== Chlamydomonas reinhardtii P52908 – 14-3-3-like protein ==

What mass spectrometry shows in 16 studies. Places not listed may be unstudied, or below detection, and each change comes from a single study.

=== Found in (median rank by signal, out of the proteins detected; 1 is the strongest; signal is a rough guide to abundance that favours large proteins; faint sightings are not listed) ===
• cultured cells [#96 of 2600 (11 studies, middle half 68 to 120)]

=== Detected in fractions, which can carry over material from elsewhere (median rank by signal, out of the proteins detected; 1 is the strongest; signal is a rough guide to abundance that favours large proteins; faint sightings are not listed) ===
• cultured cells, membranes [#66 of 1800 (1 study)]
• cultured cells, thylakoids [#77 of 2200 (1 study)]
• flagella, membrane and matrix [#69 of 560 (1 study)]
• cilia [#150 of 1100 (1 study)]
• cultured cells, cilia [#180 of 820 (1 study)]